**WDR83OS PAT complex subunit Asterix, Homo sapiens [Q9Y284]**

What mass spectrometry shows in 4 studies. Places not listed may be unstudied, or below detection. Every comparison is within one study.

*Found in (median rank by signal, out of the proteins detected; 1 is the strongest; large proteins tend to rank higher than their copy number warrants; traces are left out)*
- embryoid bodies  rank 5700 of 9500 (1 study)
- induced pluripotent stem cells  rank 6200 of 9600 (1 study)

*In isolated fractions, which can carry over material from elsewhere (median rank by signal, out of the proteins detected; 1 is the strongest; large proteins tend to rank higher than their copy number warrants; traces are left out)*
- K562 cells, mitochondria insoluble fraction  rank 760 of 2700 (1 study)

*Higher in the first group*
- Semliki Forest virus infection vs mock — human THP-1 cells — 1.9x (n=4)

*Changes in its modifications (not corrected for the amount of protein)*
- S7 phosphorylation (Q9Y284): vvDD-IL2 vaccinia virus infection vs mock — human PANC-1 pancreatic carcinoma cells — 1.4x higher (n=4)